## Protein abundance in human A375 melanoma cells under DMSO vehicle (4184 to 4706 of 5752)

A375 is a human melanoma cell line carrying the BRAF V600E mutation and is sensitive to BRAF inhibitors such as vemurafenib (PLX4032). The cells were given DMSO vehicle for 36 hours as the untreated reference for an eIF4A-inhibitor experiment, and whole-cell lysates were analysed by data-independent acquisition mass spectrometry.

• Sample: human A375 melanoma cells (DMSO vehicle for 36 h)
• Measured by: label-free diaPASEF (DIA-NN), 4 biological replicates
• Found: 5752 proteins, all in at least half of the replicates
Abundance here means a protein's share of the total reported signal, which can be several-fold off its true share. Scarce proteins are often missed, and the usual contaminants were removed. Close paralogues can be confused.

| Rank | Gene | Share (ppm) | Detected in |
| --- | --- | --- | --- |
| 4184 | TRAF2 | 30 | 4/4 |
| 4185 | SUDS3 | 30 | 4/4 |
| 4186 | RFT1 | 30 | 4/4 |
| 4187 | DHX35 | 30 | 4/4 |
| 4188 | ISCU | 30 | 4/4 |
| 4189 | B4GAT1 | 30 | 4/4 |
| 4190 | PTS | 30 | 4/4 |
| 4191 | SELENOT | 30 | 4/4 |
| 4192 | RAPH1 | 30 | 4/4 |
| 4193 | TAF6 | 30 | 4/4 |
| 4194 | DPP7 | 30 | 4/4 |
| 4195 | WRNIP1 | 30 | 4/4 |
| 4196 | ARMC8 | 30 | 4/4 |
| 4197 | MTFMT | 30 | 4/4 |
| 4198 | SERPINB8 | 30 | 4/4 |
| 4199 | CYB5R2 | 30 | 4/4 |
| 4200 | THBS1 | 30 | 4/4 |
| 4201 | PRPF39 | 30 | 4/4 |
| 4202 | VPS39 | 30 | 4/4 |
| 4203 | VIPAS39 | 30 | 4/4 |
| 4204 | SNTB1 | 30 | 4/4 |
| 4205 | ERMP1 | 30 | 4/4 |
| 4206 | PTPRA | 30 | 4/4 |
| 4207 | AGA | 30 | 4/4 |
| 4208 | FHL3 | 30 | 4/4 |
| 4209 | ACAP2 | 30 | 4/4 |
| 4210 | DPCD | 30 | 4/4 |
| 4211 | LETMD1 | 30 | 4/4 |
| 4212 | KIF21A | 30 | 4/4 |
| 4213 | NQO2 | 30 | 4/4 |
| 4214 | PARG | 30 | 4/4 |
| 4215 | KIN | 30 | 4/4 |
| 4216 | ERO1B | 30 | 4/4 |
| 4217 | TRIP4 | 30 | 4/4 |
| 4218 | PPCDC | 30 | 4/4 |
| 4219 | ORC6 | 30 | 4/4 |
| 4220 | CSRP2 | 30 | 4/4 |
| 4221 | PDIA5 | 30 | 4/4 |
| 4222 | SBF1 | 30 | 4/4 |
| 4223 | TRPV4 | 30 | 4/4 |
| 4224 | INTS15 | 30 | 4/4 |
| 4225 | NUSAP1 | 30 | 4/4 |
| 4226 | RBM3 | 30 | 4/4 |
| 4227 | ATG101 | 30 | 4/4 |
| 4228 | ZBTB7A | 30 | 4/4 |
| 4229 | ITPR2 | 30 | 4/4 |
| 4230 | OARD1 | 30 | 4/4 |
| 4231 | FADS1 | 29 | 4/4 |
| 4232 | USP28 | 29 | 4/4 |
| 4233 | SLU7 | 29 | 4/4 |
| 4234 | GORAB | 29 | 4/4 |
| 4235 | WAC | 29 | 4/4 |
| 4236 | FXN | 29 | 4/4 |
| 4237 | MT-ND5 | 29 | 4/4 |
| 4238 | IGF1R | 29 | 4/4 |
| 4239 | TTC38 | 29 | 4/4 |
| 4240 | SHCBP1 | 29 | 4/4 |
| 4241 | NAA11 | 29 | 4/4 |
| 4242 | SHROOM2 | 29 | 4/4 |
| 4243 | TAF1 | 29 | 4/4 |
| 4244 | SETD1A | 29 | 4/4 |
| 4245 | MVK | 29 | 4/4 |
| 4246 | DDB2 | 29 | 4/4 |
| 4247 | NDUFS6 | 29 | 4/4 |
| 4248 | SGTB | 29 | 4/4 |
| 4249 | RELCH | 29 | 4/4 |
| 4250 | RAB32 | 29 | 4/4 |
| 4251 | ZNF384 | 29 | 4/4 |
| 4252 | E2F4 | 29 | 4/4 |
| 4253 | AK3 | 29 | 4/4 |
| 4254 | PALS1 | 29 | 4/4 |
| 4255 | RRP36 | 29 | 4/4 |
| 4256 | PUS3 | 29 | 4/4 |
| 4257 | NKTR | 29 | 4/4 |
| 4258 | CDK5RAP1 | 29 | 4/4 |
| 4259 | TMEM205 | 29 | 4/4 |
| 4260 | UCK1 | 29 | 4/4 |
| 4261 | TBC1D23 | 29 | 4/4 |
| 4262 | CDCA5 | 29 | 4/4 |
| 4263 | DAB2 | 29 | 4/4 |
| 4264 | TOR3A | 29 | 4/4 |
| 4265 | HAUS2 | 29 | 4/4 |
| 4266 | MCM3AP | 29 | 4/4 |
| 4267 | EPN2 | 29 | 4/4 |
| 4268 | GOSR2 | 29 | 4/4 |
| 4269 | BAIAP2 | 29 | 4/4 |
| 4270 | KDM2B | 29 | 4/4 |
| 4271 | HMG20B | 29 | 4/4 |
| 4272 | GALNT1 | 29 | 4/4 |
| 4273 | GTF2H3 | 29 | 4/4 |
| 4274 | SPRYD7 | 29 | 4/4 |
| 4275 | NAPRT | 29 | 4/4 |
| 4276 | UBR2 | 29 | 4/4 |
| 4277 | MED10 | 29 | 4/4 |
| 4278 | TJAP1 | 29 | 4/4 |
| 4279 | POMP | 29 | 4/4 |
| 4280 | RASAL2 | 29 | 4/4 |
| 4281 | RAB11FIP1 | 29 | 4/4 |
| 4282 | TMEM14C | 29 | 4/4 |
| 4283 | KIAA2013 | 29 | 4/4 |
| 4284 | NR2F2 | 29 | 4/4 |
| 4285 | ADA | 29 | 4/4 |
| 4286 | DIAPH3 | 29 | 4/4 |
| 4287 | CNOT11 | 29 | 4/4 |
| 4288 | ZMIZ1/ZMIZ2 | 29 | 4/4 |
| 4289 | TSEN54 | 29 | 4/4 |
| 4290 | RWDD4 | 29 | 4/4 |
| 4291 | NCAPD3 | 29 | 4/4 |
| 4292 | ANLN | 29 | 4/4 |
| 4293 | PSMG4 | 29 | 4/4 |
| 4294 | NRDE2 | 29 | 4/4 |
| 4295 | MED26 | 29 | 4/4 |
| 4296 | PDRG1 | 29 | 4/4 |
| 4297 | ALDH1L2 | 29 | 4/4 |
| 4298 | ACP6 | 28 | 4/4 |
| 4299 | CHCHD4 | 28 | 4/4 |
| 4300 | FBXO30 | 28 | 4/4 |
| 4301 | UBE2A | 28 | 4/4 |
| 4302 | EP400 | 28 | 4/4 |
| 4303 | DUS2 | 28 | 4/4 |
| 4304 | RB1CC1 | 28 | 4/4 |
| 4305 | SNCA | 28 | 4/4 |
| 4306 | NF1 | 28 | 4/4 |
| 4307 | SPRY2 | 28 | 4/4 |
| 4308 | NFYC | 28 | 4/4 |
| 4309 | CDC42EP3 | 28 | 4/4 |
| 4310 | SIRT1 | 28 | 4/4 |
| 4311 | C9orf40 | 28 | 4/4 |
| 4312 | MAPKAPK2 | 28 | 4/4 |
| 4313 | RAD9A | 28 | 4/4 |
| 4314 | GNB1L | 28 | 4/4 |
| 4315 | RABGAP1 | 28 | 4/4 |
| 4316 | HDDC3 | 28 | 4/4 |
| 4317 | DTX3L | 28 | 4/4 |
| 4318 | SH3GLB2 | 28 | 4/4 |
| 4319 | KATNB1 | 28 | 4/4 |
| 4320 | VPS52 | 28 | 4/4 |
| 4321 | KCNN4 | 28 | 4/4 |
| 4322 | KCT2 | 28 | 4/4 |
| 4323 | A0A6Q8PF18 | 28 | 4/4 |
| 4324 | AVEN | 28 | 4/4 |
| 4325 | SKA3 | 28 | 4/4 |
| 4326 | TASOR2 | 28 | 4/4 |
| 4327 | COMMD7 | 28 | 4/4 |
| 4328 | CD96 | 28 | 4/4 |
| 4329 | MED7 | 28 | 4/4 |
| 4330 | POLR3G | 28 | 4/4 |
| 4331 | PDK1 | 28 | 4/4 |
| 4332 | PPM1A | 28 | 4/4 |
| 4333 | SLC12A4 | 28 | 4/4 |
| 4334 | IRAK1 | 28 | 4/4 |
| 4335 | TUBGCP4 | 28 | 4/4 |
| 4336 | PTGR1 | 28 | 4/4 |
| 4337 | TMEM161B | 28 | 4/4 |
| 4338 | AMACR | 28 | 4/4 |
| 4339 | PNMA8A | 28 | 4/4 |
| 4340 | GNPAT | 28 | 4/4 |
| 4341 | SEC11C | 28 | 4/4 |
| 4342 | TCIRG1 | 28 | 4/4 |
| 4343 | KBTBD4 | 28 | 4/4 |
| 4344 | OXSM | 28 | 4/4 |
| 4345 | RMND5A | 28 | 4/4 |
| 4346 | MRPS24 | 28 | 4/4 |
| 4347 | EOGT | 28 | 4/4 |
| 4348 | STX18 | 28 | 4/4 |
| 4349 | ZC3H7A | 28 | 4/4 |
| 4350 | SCOC | 28 | 4/4 |
| 4351 | TRMT5 | 28 | 4/4 |
| 4352 | CDC37L1 | 28 | 4/4 |
| 4353 | NBAS | 28 | 4/4 |
| 4354 | ARHGEF40 | 28 | 4/4 |
| 4355 | UBAC2 | 28 | 4/4 |
| 4356 | GRK2 | 28 | 4/4 |
| 4357 | ATM | 28 | 4/4 |
| 4358 | RBMX2 | 27 | 4/4 |
| 4359 | ACTR5 | 27 | 4/4 |
| 4360 | PHF8 | 27 | 4/4 |
| 4361 | NSMCE1 | 27 | 4/4 |
| 4362 | RSRC1 | 27 | 4/4 |
| 4363 | DHRS3 | 27 | 4/4 |
| 4364 | CTU1 | 27 | 4/4 |
| 4365 | NUDT9 | 27 | 4/4 |
| 4366 | PLD1 | 27 | 4/4 |
| 4367 | SIL1 | 27 | 4/4 |
| 4368 | REPS1 | 27 | 4/4 |
| 4369 | NIBAN1 | 27 | 4/4 |
| 4370 | TOM1L2 | 27 | 4/4 |
| 4371 | BRAP | 27 | 4/4 |
| 4372 | CLP1 | 27 | 4/4 |
| 4373 | RUSF1 | 27 | 4/4 |
| 4374 | TRIM5 | 27 | 4/4 |
| 4375 | ERBIN | 27 | 4/4 |
| 4376 | WRAP53 | 27 | 4/4 |
| 4377 | MED12 | 27 | 4/4 |
| 4378 | MTR | 27 | 4/4 |
| 4379 | SEC14L4 | 27 | 3/4 |
| 4380 | DSCC1 | 27 | 4/4 |
| 4381 | NAA35 | 27 | 4/4 |
| 4382 | RAMAC | 27 | 4/4 |
| 4383 | LAMA5 | 27 | 4/4 |
| 4384 | SEC24B | 27 | 4/4 |
| 4385 | OXNAD1 | 27 | 4/4 |
| 4386 | TRAPPC12 | 27 | 4/4 |
| 4387 | LOXL3 | 27 | 4/4 |
| 4388 | PCF11 | 27 | 4/4 |
| 4389 | PAN2 | 27 | 4/4 |
| 4390 | POLD4 | 27 | 4/4 |
| 4391 | INTS8 | 27 | 4/4 |
| 4392 | NUDT16 | 27 | 4/4 |
| 4393 | ADAT1 | 27 | 4/4 |
| 4394 | COMMD10 | 27 | 4/4 |
| 4395 | INTS10 | 27 | 4/4 |
| 4396 | RIPK1 | 27 | 4/4 |
| 4397 | MVD | 27 | 4/4 |
| 4398 | CTDP1 | 27 | 4/4 |
| 4399 | PDLIM3 | 27 | 4/4 |
| 4400 | HELZ | 27 | 4/4 |
| 4401 | VPS26C | 27 | 4/4 |
| 4402 | DNTTIP1 | 27 | 4/4 |
| 4403 | NR2C2AP | 27 | 4/4 |
| 4404 | MIA2 | 27 | 4/4 |
| 4405 | SPAG5 | 27 | 4/4 |
| 4406 | RNF25 | 27 | 4/4 |
| 4407 | ADAM17 | 27 | 4/4 |
| 4408 | PHPT1 | 27 | 4/4 |
| 4409 | PDF | 27 | 4/4 |
| 4410 | BCAP29 | 27 | 4/4 |
| 4411 | THNSL1 | 27 | 4/4 |
| 4412 | STAT2 | 27 | 4/4 |
| 4413 | COMTD1 | 27 | 4/4 |
| 4414 | METTL14 | 27 | 4/4 |
| 4415 | SFXN2 | 27 | 4/4 |
| 4416 | TNRC6B | 27 | 4/4 |
| 4417 | EHD2 | 27 | 4/4 |
| 4418 | SNX30 | 27 | 4/4 |
| 4419 | NUP210 | 27 | 4/4 |
| 4420 | ALCAM | 27 | 4/4 |
| 4421 | UIMC1 | 27 | 4/4 |
| 4422 | CDC42EP2 | 27 | 4/4 |
| 4423 | LSM1 | 27 | 4/4 |
| 4424 | CDKAL1 | 27 | 4/4 |
| 4425 | ZMYM4 | 26 | 4/4 |
| 4426 | RAB24 | 26 | 4/4 |
| 4427 | HERC4 | 26 | 4/4 |
| 4428 | PIGG | 26 | 4/4 |
| 4429 | BRD7 | 26 | 4/4 |
| 4430 | UVRAG | 26 | 4/4 |
| 4431 | STK38L | 26 | 4/4 |
| 4432 | CTDNEP1 | 26 | 4/4 |
| 4433 | SMYD2 | 26 | 4/4 |
| 4434 | RNASEH2B | 26 | 4/4 |
| 4435 | ETNK1 | 26 | 4/4 |
| 4436 | STARD3NL | 26 | 4/4 |
| 4437 | GPC1 | 26 | 4/4 |
| 4438 | MCFD2 | 26 | 4/4 |
| 4439 | LDLRAP1 | 26 | 4/4 |
| 4440 | ZNF512 | 26 | 4/4 |
| 4441 | PEX5 | 26 | 4/4 |
| 4442 | H6PD | 26 | 4/4 |
| 4443 | TMA7 | 26 | 4/4 |
| 4444 | USP36 | 26 | 4/4 |
| 4445 | GMPR2 | 26 | 4/4 |
| 4446 | DCTN3 | 26 | 4/4 |
| 4447 | GALNT7 | 26 | 4/4 |
| 4448 | UBL7 | 26 | 4/4 |
| 4449 | MBD2 | 26 | 4/4 |
| 4450 | ITGB8 | 26 | 4/4 |
| 4451 | RCN3 | 26 | 4/4 |
| 4452 | ITGA2 | 26 | 4/4 |
| 4453 | CADM1 | 26 | 4/4 |
| 4454 | RBM5 | 26 | 2/4 |
| 4455 | ACOT1 | 26 | 4/4 |
| 4456 | FAM20B | 26 | 4/4 |
| 4457 | NMRAL1 | 26 | 4/4 |
| 4458 | RNF121 | 26 | 4/4 |
| 4459 | GGA1 | 26 | 4/4 |
| 4460 | MTFR1 | 26 | 4/4 |
| 4461 | PHF12 | 26 | 4/4 |
| 4462 | URI1 | 26 | 4/4 |
| 4463 | FBXL20 | 26 | 4/4 |
| 4464 | SLC35F2 | 26 | 4/4 |
| 4465 | MRPS14 | 26 | 4/4 |
| 4466 | CYTH2 | 26 | 4/4 |
| 4467 | TAF6L | 26 | 4/4 |
| 4468 | NR3C1 | 26 | 4/4 |
| 4469 | MED14 | 26 | 4/4 |
| 4470 | TADA2B | 26 | 4/4 |
| 4471 | MRPL2 | 26 | 4/4 |
| 4472 | C19orf47 | 26 | 4/4 |
| 4473 | MKLN1 | 26 | 4/4 |
| 4474 | CFAP298 | 26 | 4/4 |
| 4475 | ZC3H7B | 26 | 4/4 |
| 4476 | TAF5L | 26 | 4/4 |
| 4477 | UBE2J2 | 26 | 4/4 |
| 4478 | NDOR1 | 26 | 4/4 |
| 4479 | NAA30 | 26 | 4/4 |
| 4480 | LOXL4 | 26 | 4/4 |
| 4481 | PABIR2 | 26 | 4/4 |
| 4482 | MRFAP1 | 26 | 4/4 |
| 4483 | STK39 | 26 | 4/4 |
| 4484 | DHRS7B | 26 | 4/4 |
| 4485 | NCAPG2 | 26 | 4/4 |
| 4486 | CACUL1 | 26 | 4/4 |
| 4487 | KEAP1 | 26 | 4/4 |
| 4488 | TAX1BP1 | 26 | 4/4 |
| 4489 | NOPCHAP1 | 25 | 4/4 |
| 4490 | TRAFD1 | 25 | 4/4 |
| 4491 | TRAPPC5 | 25 | 4/4 |
| 4492 | ITSN2 | 25 | 4/4 |
| 4493 | LRRC41 | 25 | 4/4 |
| 4494 | CKAP2 | 25 | 4/4 |
| 4495 | APP | 25 | 4/4 |
| 4496 | OTUD4 | 25 | 4/4 |
| 4497 | DUSP23 | 25 | 4/4 |
| 4498 | TMBIM1 | 25 | 4/4 |
| 4499 | ATAD2 | 25 | 4/4 |
| 4500 | CASP6 | 25 | 4/4 |
| 4501 | R3HDM4 | 25 | 4/4 |
| 4502 | SLCO4A1 | 25 | 4/4 |
| 4503 | UHRF2 | 25 | 4/4 |
| 4504 | WASL | 25 | 4/4 |
| 4505 | LAMA4 | 25 | 4/4 |
| 4506 | FARS2 | 25 | 4/4 |
| 4507 | MED18 | 25 | 4/4 |
| 4508 | CTSL | 25 | 4/4 |
| 4509 | IKBKB | 25 | 4/4 |
| 4510 | GIT2 | 25 | 4/4 |
| 4511 | CENPK | 25 | 4/4 |
| 4512 | KNL1 | 25 | 4/4 |
| 4513 | PKP3 | 25 | 4/4 |
| 4514 | PAXX | 25 | 4/4 |
| 4515 | NDC80 | 25 | 4/4 |
| 4516 | POP7 | 25 | 4/4 |
| 4517 | CDK5RAP2 | 25 | 4/4 |
| 4518 | RBMS2 | 25 | 4/4 |
| 4519 | ERGIC2 | 25 | 4/4 |
| 4520 | RINT1 | 25 | 4/4 |
| 4521 | SPAST | 25 | 4/4 |
| 4522 | IFRD1 | 25 | 4/4 |
| 4523 | HLA-C | 25 | 4/4 |
| 4524 | DUSP11 | 25 | 4/4 |
| 4525 | WFS1 | 25 | 4/4 |
| 4526 | CCDC9 | 25 | 4/4 |
| 4527 | S100B | 25 | 4/4 |
| 4528 | METTL17 | 25 | 4/4 |
| 4529 | PRKAR1B | 25 | 4/4 |
| 4530 | POGK | 25 | 4/4 |
| 4531 | ARHGEF12 | 25 | 4/4 |
| 4532 | ATP6AP2 | 25 | 4/4 |
| 4533 | ANKRD27 | 25 | 3/4 |
| 4534 | GUF1 | 25 | 4/4 |
| 4535 | TMEM106B | 25 | 4/4 |
| 4536 | CXXC1 | 25 | 4/4 |
| 4537 | WDR13 | 25 | 4/4 |
| 4538 | RCOR3 | 25 | 4/4 |
| 4539 | RIPOR1 | 25 | 4/4 |
| 4540 | CDC42EP4 | 25 | 4/4 |
| 4541 | TBL1X | 25 | 4/4 |
| 4542 | RIOK3 | 25 | 4/4 |
| 4543 | PRPSAP1 | 25 | 4/4 |
| 4544 | DBT | 25 | 4/4 |
| 4545 | WDR62 | 25 | 4/4 |
| 4546 | CCDC117 | 25 | 4/4 |
| 4547 | TAF1C | 25 | 4/4 |
| 4548 | GSTZ1 | 25 | 4/4 |
| 4549 | ACSS1 | 25 | 4/4 |
| 4550 | WDCP | 25 | 4/4 |
| 4551 | GFER | 25 | 4/4 |
| 4552 | C8orf82 | 25 | 4/4 |
| 4553 | CCDC93 | 25 | 4/4 |
| 4554 | DNAJC1 | 25 | 4/4 |
| 4555 | SEMA4C | 25 | 4/4 |
| 4556 | SMARCAD1 | 25 | 4/4 |
| 4557 | GPR107 | 25 | 4/4 |
| 4558 | DAPK3 | 25 | 4/4 |
| 4559 | ANKS1A | 25 | 4/4 |
| 4560 | GOLGA1 | 25 | 4/4 |
| 4561 | PRUNE1 | 25 | 4/4 |
| 4562 | FAM120B | 25 | 4/4 |
| 4563 | IFT81 | 25 | 4/4 |
| 4564 | CEP85 | 25 | 4/4 |
| 4565 | SPG7 | 25 | 4/4 |
| 4566 | CHPT1 | 25 | 4/4 |
| 4567 | SLC39A14 | 25 | 4/4 |
| 4568 | GOLGA5 | 25 | 4/4 |
| 4569 | NT5DC2 | 25 | 4/4 |
| 4570 | NECAP1 | 24 | 4/4 |
| 4571 | ZEB1 | 24 | 4/4 |
| 4572 | CHST14 | 24 | 4/4 |
| 4573 | USP48 | 24 | 4/4 |
| 4574 | ENDOG | 24 | 4/4 |
| 4575 | ACAD8 | 24 | 4/4 |
| 4576 | TESC | 24 | 4/4 |
| 4577 | BDH2 | 24 | 4/4 |
| 4578 | UTP23 | 24 | 4/4 |
| 4579 | AIF1L | 24 | 4/4 |
| 4580 | BIRC2 | 24 | 4/4 |
| 4581 | STIM2 | 24 | 4/4 |
| 4582 | KCTD15 | 24 | 4/4 |
| 4583 | MALSU1 | 24 | 4/4 |
| 4584 | MPDZ | 24 | 4/4 |
| 4585 | BACC1 | 24 | 4/4 |
| 4586 | WIPF1 | 24 | 4/4 |
| 4587 | HDGFL3 | 24 | 4/4 |
| 4588 | ACOX1 | 24 | 4/4 |
| 4589 | NCAPH2 | 24 | 4/4 |
| 4590 | LONP2 | 24 | 4/4 |
| 4591 | UBAP1 | 24 | 4/4 |
| 4592 | LCOR | 24 | 4/4 |
| 4593 | RP9 | 24 | 4/4 |
| 4594 | LGALS8 | 24 | 4/4 |
| 4595 | MFN2 | 24 | 4/4 |
| 4596 | RAB23 | 24 | 4/4 |
| 4597 | PPP1R12C | 24 | 4/4 |
| 4598 | GCC2 | 24 | 4/4 |
| 4599 | TAF4 | 24 | 4/4 |
| 4600 | CFAP97 | 24 | 4/4 |
| 4601 | PRKD1 | 24 | 4/4 |
| 4602 | ZMYM2 | 24 | 4/4 |
| 4603 | AGO3 | 24 | 4/4 |
| 4604 | RRM2B | 24 | 4/4 |
| 4605 | GTF2H1 | 24 | 4/4 |
| 4606 | MTRR | 24 | 4/4 |
| 4607 | TOP3A | 24 | 4/4 |
| 4608 | RAB8B | 24 | 4/4 |
| 4609 | MAPRE2 | 24 | 4/4 |
| 4610 | PREX1 | 24 | 4/4 |
| 4611 | CAMSAP2 | 24 | 4/4 |
| 4612 | NF2 | 24 | 4/4 |
| 4613 | ZBTB10 | 24 | 4/4 |
| 4614 | TMEM161A | 24 | 4/4 |
| 4615 | MORC2 | 24 | 4/4 |
| 4616 | FBXL12 | 24 | 4/4 |
| 4617 | EIF4ENIF1 | 24 | 4/4 |
| 4618 | ZNF592 | 24 | 4/4 |
| 4619 | PCDHGC3 | 24 | 4/4 |
| 4620 | CRBN | 24 | 4/4 |
| 4621 | GTF2H4 | 24 | 4/4 |
| 4622 | GDE1 | 24 | 4/4 |
| 4623 | CDK13 | 24 | 4/4 |
| 4624 | GPR180 | 24 | 4/4 |
| 4625 | NISCH | 24 | 4/4 |
| 4626 | CADM4 | 24 | 4/4 |
| 4627 | SLC9A6 | 24 | 4/4 |
| 4628 | FUCA1 | 24 | 4/4 |
| 4629 | EI24 | 24 | 4/4 |
| 4630 | PLPP6 | 24 | 4/4 |
| 4631 | BSDC1 | 24 | 4/4 |
| 4632 | MADD | 23 | 4/4 |
| 4633 | MED8 | 23 | 4/4 |
| 4634 | ADGRG1 | 23 | 4/4 |
| 4635 | PARD3 | 23 | 4/4 |
| 4636 | NHEJ1 | 23 | 4/4 |
| 4637 | FPGT | 23 | 3/4 |
| 4638 | DCAF6 | 23 | 4/4 |
| 4639 | MAP7D3 | 23 | 4/4 |
| 4640 | TNIP1 | 23 | 4/4 |
| 4641 | LIG4 | 23 | 4/4 |
| 4642 | ZNF800 | 23 | 4/4 |
| 4643 | GGA3 | 23 | 4/4 |
| 4644 | POLRMT | 23 | 4/4 |
| 4645 | DENND10 | 23 | 4/4 |
| 4646 | SYNE3 | 23 | 4/4 |
| 4647 | MYO19 | 23 | 4/4 |
| 4648 | STX12 | 23 | 4/4 |
| 4649 | CLK2 | 23 | 4/4 |
| 4650 | DFFB | 23 | 4/4 |
| 4651 | BORCS5 | 23 | 4/4 |
| 4652 | NFAT5 | 23 | 4/4 |
| 4653 | ASS1 | 23 | 4/4 |
| 4654 | TDP2 | 23 | 4/4 |
| 4655 | PPHLN1 | 23 | 4/4 |
| 4656 | LIPA | 23 | 4/4 |
| 4657 | RCE1 | 23 | 4/4 |
| 4658 | METTL15 | 23 | 4/4 |
| 4659 | MIDEAS | 23 | 4/4 |
| 4660 | NR2C2 | 23 | 4/4 |
| 4661 | KDELR2 | 23 | 4/4 |
| 4662 | PTPRJ | 23 | 4/4 |
| 4663 | DSN1 | 23 | 4/4 |
| 4664 | CHD6 | 23 | 4/4 |
| 4665 | SIRT6 | 23 | 4/4 |
| 4666 | TIMP1 | 23 | 4/4 |
| 4667 | NOP10 | 23 | 4/4 |
| 4668 | IFT56 | 23 | 4/4 |
| 4669 | NSD3 | 23 | 4/4 |
| 4670 | SAMD4B | 23 | 4/4 |
| 4671 | CENPU | 23 | 4/4 |
| 4672 | DHRS4 | 23 | 4/4 |
| 4673 | CDK16 | 23 | 4/4 |
| 4674 | ASB6 | 23 | 4/4 |
| 4675 | HAUS5 | 23 | 4/4 |
| 4676 | SH3BP5L | 23 | 4/4 |
| 4677 | TXNL4B | 23 | 4/4 |
| 4678 | CCDC97 | 23 | 4/4 |
| 4679 | VPS37C | 23 | 4/4 |
| 4680 | CDC42BPB | 23 | 4/4 |
| 4681 | ELMO2 | 23 | 4/4 |
| 4682 | CWF19L2 | 23 | 4/4 |
| 4683 | MFN1 | 23 | 4/4 |
| 4684 | QRSL1 | 23 | 4/4 |
| 4685 | GSTM1 | 23 | 4/4 |
| 4686 | CHSY1 | 23 | 4/4 |
| 4687 | MT2A/MT1G/MT1X | 23 | 3/4 |
| 4688 | TNFRSF10B | 23 | 4/4 |
| 4689 | RFK | 23 | 4/4 |
| 4690 | CLDND1 | 23 | 4/4 |
| 4691 | WASF1 | 23 | 4/4 |
| 4692 | PNISR | 23 | 4/4 |
| 4693 | PAPOLG | 23 | 4/4 |
| 4694 | RDH14 | 23 | 4/4 |
| 4695 | COQ6 | 23 | 4/4 |
| 4696 | BRD8 | 23 | 4/4 |
| 4697 | DHX34 | 23 | 4/4 |
| 4698 | SNX7 | 23 | 4/4 |
| 4699 | MCRS1 | 23 | 4/4 |
| 4700 | SLC12A9 | 23 | 4/4 |
| 4701 | TMEM59 | 23 | 3/4 |
| 4702 | CRYZL1 | 23 | 4/4 |
| 4703 | PIK3C2A | 22 | 4/4 |
| 4704 | POLB | 22 | 4/4 |
| 4705 | MED25 | 22 | 4/4 |
| 4706 | ABI2 | 22 | 4/4 |